# Rattus norvegicus 40S ribosomal protein S15a-like (LOC100909878)

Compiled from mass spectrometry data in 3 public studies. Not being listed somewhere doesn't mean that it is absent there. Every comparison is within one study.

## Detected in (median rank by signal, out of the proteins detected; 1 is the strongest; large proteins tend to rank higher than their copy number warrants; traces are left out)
  periodontal ligament [rank 150 of 600 (1 study)]
  liver microtissues [rank 380 of 880 (1 study)]

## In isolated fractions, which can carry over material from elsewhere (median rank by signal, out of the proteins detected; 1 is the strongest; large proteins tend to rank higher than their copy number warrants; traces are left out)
  spleen, extracellular matrix extract [rank 100 of 480 (1 study)]